Title: SAUSA300_0125 Pyridoxal-dependent decarboxylase, Staphylococcus aureus

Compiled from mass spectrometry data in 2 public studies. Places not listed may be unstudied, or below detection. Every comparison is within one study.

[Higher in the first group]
6 µM L15 (5 h) vs DMSO, in Staphylococcus aureus USA300 Lac (JE2) cells: 2.7x (n=4)
growth on bovine serum vs growth on BHI, in Staphylococcus aureus JE2 (MRSA) cultures grown on agar: quantified only in Serum (n=5)

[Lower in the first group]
growth in milk vs growth on bovine serum, in Staphylococcus aureus JE2 (MRSA) cultures grown on agar: quantified only in Serum (n=5)